**SMTN Smoothelin, Equus caballus**

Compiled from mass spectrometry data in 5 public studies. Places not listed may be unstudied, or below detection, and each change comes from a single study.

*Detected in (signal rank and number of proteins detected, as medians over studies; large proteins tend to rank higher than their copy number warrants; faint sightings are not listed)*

- right ventricle — rank 610 of 4600 (1 study)
- left ventricle — rank 740 of 3600 (2 studies, 540 to 950)
- left atrium — rank 760 of 3100 (3 studies, 570 to 1300)
- right atrium — rank 1100 of 3900 (2 studies, 910 to 1200)
- deep digital flexor tendon — rank 2000 of 3900 (1 study)
- superficial digital flexor tendon — rank 2300 of 4600 (1 study)
- myofibroblasts — rank 2100 of 3200 (1 study)
- common digital extensor tendon — rank 2700 of 3800 (1 study)